**Escherichia coli Zinc chaperone YeiR (yeiR)**

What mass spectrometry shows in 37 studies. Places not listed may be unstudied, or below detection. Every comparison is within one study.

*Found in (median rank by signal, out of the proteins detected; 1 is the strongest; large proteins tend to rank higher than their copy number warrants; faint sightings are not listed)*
- cultured cells (Escherichia coli with Escherichia virus T7) [no. 950 of 2700 (1 study)]
- biofilm [no. 1100 of 2500 (1 study)]
- cultured cells [no. 1100 of 2100 (30 studies, middle half 890 to 1300)]

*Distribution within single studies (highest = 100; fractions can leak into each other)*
- fractions of cultured cells: membrane vesicles 100, membrane vesicles, gradient fraction 8 96, membrane vesicles, gradient fraction 10 74, membrane vesicles, gradient fraction 7 66, down to membrane vesicles, gradient fraction 3 35

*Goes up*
- periplasmic hGH production (Hbp signal peptide) vs empty vector, in Escherichia coli W3110 Δrha cells carrying a rhamnose-inducible expression vector, grown in LB: quantified only in Hbp-hGH (n=3)
- aerobic vs anaerobic growth, wild type, in Escherichia coli K-12 MG1655 cells grown in MOPS glucose minimal medium: 1.7-fold (n=3)
- 90 min outgrowth vs stationary phase (0 min), in Escherichia coli K-12 cells growing in LB: 2.9-fold (n=2)
- nitroxoline-resistant mutant M1 vs wild type, in Escherichia coli ATCC 25922 grown to early stationary phase in Mueller-Hinton broth: 6.4-fold (n=4)
- nitroxoline-resistant mutant M7 vs wild type, in Escherichia coli ATCC 25922 grown to early stationary phase in Mueller-Hinton broth: 5.3-fold (n=4)
- nitroxoline-resistant mutant M10 vs wild type, in Escherichia coli ATCC 25922 grown to early stationary phase in Mueller-Hinton broth: 11-fold (n=4)
- lon E240K suppressor vs rnpA49 parent, both at 30 C, in Escherichia coli K-12 MG1655 cultures: 2.3-fold (n=2)
- lon E240K suppressor vs rnpA49 parent, both at 40 C, in Escherichia coli K-12 MG1655 cultures: 3.1-fold (n=2)
- 5x rnpA49 amplification vs rnpA49 parent, both at 40 C, in Escherichia coli K-12 MG1655 cultures: 1.3-fold (n=2)
- tolC ybjP double deletion vs wild type, exponential phase, in Escherichia coli BW25113 cells grown in Mueller Hinton broth, exponential phase: 2-fold (n=3)

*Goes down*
- 5x rnpA49 amplification vs rnpA49 parent, both at 30 C, in Escherichia coli K-12 MG1655 cultures: 1.3-fold (n=2)

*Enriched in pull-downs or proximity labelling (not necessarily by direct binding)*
- DXPS-ABP 1 adduct pull-down vs biotin control, in pull-downs from Escherichia coli MG1655 lysate with immobilized DXPS-ABP 1 adducts: 2-fold (n=3, technical repeats)